== RAB29 RAB29, member RAS oncogene family, Chlorocebus sabaeus [A0A0D9RQD0] ==

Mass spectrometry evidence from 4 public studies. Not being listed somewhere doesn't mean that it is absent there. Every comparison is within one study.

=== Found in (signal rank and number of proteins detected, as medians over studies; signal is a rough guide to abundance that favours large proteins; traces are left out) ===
• Vero E6 cells (Chlorocebus sabaeus with Severe acute respiratory syndrome coronavirus 2): rank 2500 of 4400 (3 studies, 2100 to 3800)
• Vero E6 cells: rank 3000 of 5100 (2 studies, 2300 to 3700)
• COS-7 cells: rank 4000 of 7900 (1 study)